**LOC100808473 – Gfo/Idh/MocA-like oxidoreductase N-terminal domain-containing protein, Glycine max [I1M540]**

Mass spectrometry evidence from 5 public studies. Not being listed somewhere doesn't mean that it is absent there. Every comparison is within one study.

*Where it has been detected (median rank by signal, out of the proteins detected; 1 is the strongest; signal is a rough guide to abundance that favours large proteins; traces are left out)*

alternative protein food  rank 1300 of 4300 (1 study)
leaf  rank 2000 of 7200 (1 study)
seed  rank 1400 of 3500 (1 study)
radicle  rank 1300 of 3100 (1 study)
root  rank 2700 of 5500 (1 study)